**Nosip (Nitric oxide synthase-interacting protein) in Rattus norvegicus**

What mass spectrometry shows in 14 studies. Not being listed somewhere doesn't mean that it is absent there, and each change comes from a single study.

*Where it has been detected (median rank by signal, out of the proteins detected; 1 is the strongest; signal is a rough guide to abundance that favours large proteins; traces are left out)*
cultured neuronal cells	no. 2000 of 6300 (1 study)
heart primordium	no. 2800 of 7200 (1 study)
primitive heart tube	no. 3000 of 7100 (1 study)
heart	no. 2800 of 5600 (2 studies, 1100 to 4600)
astrocytes	no. 2300 of 3700 (1 study)
PC12 cells	no. 2600 of 3900 (1 study)
cortical neurons	no. 2900 of 4700 (1 study)
atrial cardiomyocytes	no. 2900 of 4400 (1 study)
bone marrow mesenchymal stromal cells	no. 3800 of 7300 (1 study)
Sertoli cells	no. 3000 of 4400 (1 study)
NR8383 cells	no. 3700 of 6000 (1 study)
neurointermediate lobe of pituitary	no. 4300 of 7000 (1 study)
INS-1E cells	no. 5600 of 10000 (1 study)

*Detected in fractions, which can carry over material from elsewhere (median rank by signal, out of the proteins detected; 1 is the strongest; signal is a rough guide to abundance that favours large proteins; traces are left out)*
INS-1E cells, nucleus	no. 2600 of 9300 (1 study)

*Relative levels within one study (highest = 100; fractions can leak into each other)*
fractions of INS-1E cells: nucleus 100, cytoplasm 25, whole 22, membranes 10

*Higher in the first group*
hearts of young Sprague-Dawley rats, males and females pooled; doxorubicin vs saline: 1.6x (n=6)

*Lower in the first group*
angiotumoroids of primary rat breast tumor cells co-cultured with adipose-derived microvascular fragments in low-attachment culture vs spheroids of rat adipose-derived microvascular fragments grown in low-attachment culture; angiotumoroid (tumor cells plus microvascular fragments) vs microvascular fragment spheroid: 1.5x (n=4)
rat alveolar macrophage NR8383 cells; iE-DAP with CDX vs iE-DAP alone: 1.7x (n=4)

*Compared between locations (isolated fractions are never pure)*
Rattus norvegicus INS-1E cells; membrane fraction vs total lysate: 2.6x lower (n=3)
Rattus norvegicus INS-1E cells; nucleus vs total lysate: 4.2x higher (n=3)